TG 16:0_35:1

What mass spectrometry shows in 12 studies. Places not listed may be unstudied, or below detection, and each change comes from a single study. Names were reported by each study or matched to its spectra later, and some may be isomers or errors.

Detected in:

• blood plasma (Homo sapiens)	3 studies
• blood serum (Bos taurus)	1 study
• blood serum (Homo sapiens)	1 study
• umbilical cord blood plasma (Homo sapiens)	1 study
• MCF-7 cells (Homo sapiens)	1 study
• T-47D cells (Homo sapiens)	1 study
• feces (Homo sapiens)	1 study
• A549 cells (Homo sapiens)	1 study
• bone marrow-derived macrophages (Mus musculus)	1 study
• blood plasma (Mus musculus)	1 study
• liver (Mus musculus)	1 study

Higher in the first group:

• plasma of mice bearing A375 human melanoma xenografts | long-chain triglyceride ketogenic diet vs control diet | 2.5-fold (n=11)
• plasma of mice bearing A375 human melanoma xenografts | LCT-MCT ketogenic diet vs control diet | 2-fold (n=10)
• plasma of mice bearing WM3000 human melanoma xenografts | long-chain triglyceride ketogenic diet vs control diet | 3.4-fold (n=12)
• plasma of mice bearing WM3000 human melanoma xenografts | LCT-MCT ketogenic diet vs control diet | 2.7-fold (n=12); this study has 2 more such comparisons
• bone marrow-derived macrophages from male C57BL/6J mice | acetylated LDL preload vs untreated | 6.5-fold (n=4)
• bone marrow-derived macrophages from male C57BL/6J mice | TLR2 ligand (48 h) vs untreated | 2.6-fold (n=4)
• bone marrow-derived macrophages from male C57BL/6J mice | TLR3 ligand (48 h) vs untreated | 22-fold (n=4)
• bone marrow-derived macrophages from male C57BL/6J mice | TLR4 ligand (48 h) vs untreated | 38-fold (n=4); this study has 6 more such comparisons
• bone marrow-derived macrophages differentiated in culture from C57BL/6J mice | TLR3 ligand (24 h) vs untreated | 2.5-fold (n=4)
• bone marrow-derived macrophages differentiated in culture from C57BL/6J mice | TLR4 ligand (24 h) vs untreated | 2.5-fold (n=4)
• bone marrow-derived macrophages differentiated in culture from C57BL/6J mice | TLR2 ligand (48 h) vs untreated | 5-fold (n=4)
• bone marrow-derived macrophages differentiated in culture from C57BL/6J mice | TLR3 ligand (48 h) vs untreated | 12-fold (n=4); this study has 3 more such comparisons
• bone marrow-derived macrophages from C57BL/6J mice | TLR2 ligand (48 h) vs untreated, wild type | 7-fold (n=4)
• bone marrow-derived macrophages from C57BL/6J mice | TLR3 ligand (48 h) vs untreated, wild type | 12-fold (n=3)
• bone marrow-derived macrophages from C57BL/6J mice | TLR4 ligand (48 h) vs untreated, wild type | 25-fold (n=4)
• bone marrow-derived macrophages from C57BL/6J mice | TLR2 ligand (48 h) vs untreated, TRIF knockout | 5.5-fold (n=4); this study has 2 more such comparisons
• bone marrow-derived macrophages from C57BL/6J mice | TLR2 ligand (48 h) vs untreated | 5.9-fold (n=4)
• bone marrow-derived macrophages from C57BL/6J mice | TLR3 ligand (48 h) vs untreated | 27-fold (n=4)
• bone marrow-derived macrophages from C57BL/6J mice | TLR4 ligand (48 h) vs untreated | 28-fold (n=4)
• bone marrow-derived macrophages from C57BL/6J mice | TLR7 ligand (48 h) vs untreated | 33-fold (n=4); this study has 2 more such comparisons
• bone marrow-derived macrophages from C57BL/6J mice, wild-type | interferon-beta vs untreated | 2.1-fold (n=4)
• bone marrow-derived macrophages from C57BL/6J mice, wild-type | interferon-gamma vs untreated | 3.4-fold (n=4)
• bone marrow-derived macrophages from C57BL/6J mice, wild-type | TLR3 ligand vs untreated | 10-fold (n=4)
• bone marrow-derived macrophages from C57BL/6J mice, wild-type | TLR4 ligand vs untreated | 15-fold (n=4); this study has 4 more such comparisons
• human MCF-7 breast cancer cells | giredestrant (7 days) vs DMSO | 1.6-fold (n=4)
• human MCF-7 breast cancer cells | giredestrant (1 nM, 7 days) vs DMSO | 2.1-fold (n=4)
• human MCF-7 breast cancer cells | palbociclib (200 nM, 7 days) vs DMSO | 1.9-fold (n=4)
• human MCF-7 breast cancer cells | giredestrant plus palbociclib (7 days) vs DMSO | 4.1-fold (n=4)

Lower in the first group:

• human A549 lung cancer cells with doxycycline-inducible NRF2 shRNA and rescue construct | doxycycline vs no doxycycline, luciferase construct | 1.6-fold (n=4)
• human T-47D breast cancer cells | giredestrant plus palbociclib (7 days) vs DMSO | 1.8-fold (n=4)